Uncharacterized isomerase PA2770 (PA2770) in Pseudomonas aeruginosa

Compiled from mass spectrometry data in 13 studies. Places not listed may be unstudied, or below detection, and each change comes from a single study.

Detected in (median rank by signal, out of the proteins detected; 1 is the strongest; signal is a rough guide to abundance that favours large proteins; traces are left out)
• cultured cells (Pseudomonas aeruginosa with Pseudomonas phage WCHPA-P1) | #610 of 3400 (1 study)
• cultured cells (Pseudomonas aeruginosa with Pseudomonas phage phiKZ) | #650 of 3000 (2 studies, 390 to 910)
• cultured cells | #820 of 2800 (11 studies, middle half 650 to 950)
• intracellular in epithelial cells (Pseudomonas aeruginosa with Homo sapiens) | #1400 of 4200 (1 study)